Title: Dmel\CG10877 (LP04613p), Drosophila melanogaster

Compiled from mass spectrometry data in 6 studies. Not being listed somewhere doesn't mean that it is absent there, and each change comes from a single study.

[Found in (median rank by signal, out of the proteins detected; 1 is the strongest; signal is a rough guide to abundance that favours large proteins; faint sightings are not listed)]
• midgut — #710 of 1900 (2 studies, 630 to 790)
• larva — #2300 of 5100 (2 studies, 1700 to 2900)
• prepupa — #2600 of 6900 (1 study)
• S2R+ cells — #2100 of 4200 (1 study)

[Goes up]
• fat body of third instar Drosophila melanogaster larvae | POLγ exonuclease-deficient mtDNA mutator vs tamas wild-type control | 4.4× (n=4)
• dissected guts of adult male Drosophila melanogaster | P. entomophila infection (6 h) vs uninfected | 2× (n=5)
• dissected guts of adult male Drosophila melanogaster | P. entomophila infection (16 h) vs uninfected | 2× (n=5)
• dissected guts of adult female Drosophila melanogaster | P. entomophila infection (16 h) vs uninfected | 1.9× (n=5)
• whole third instar Drosophila melanogaster larvae | POLγ exonuclease-deficient mtDNA mutator vs tamas wild-type control | 1.7× (n=4)

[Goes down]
• midguts of w1118 Drosophila melanogaster animals | 0 h RPF vs -4 h RPF | 1.6× (n=4)